pyrE (Orotate phosphoribosyltransferase), Streptococcus pneumoniae [P0CB78]

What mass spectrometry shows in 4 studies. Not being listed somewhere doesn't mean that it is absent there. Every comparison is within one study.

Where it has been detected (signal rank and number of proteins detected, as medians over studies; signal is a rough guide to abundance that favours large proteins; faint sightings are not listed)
* cultured cells | rank 470 of 1100 (4 studies, 440 to 520)

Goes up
* Streptococcus pneumoniae serotype 2 strain D39 cells | SPD_0839 overexpression vs empty plasmid control | 3.2× (n=3)

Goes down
* cultures of Streptococcus pneumoniae strain 180-2 | RPMI with galactose vs serum | 1.7× (n=6)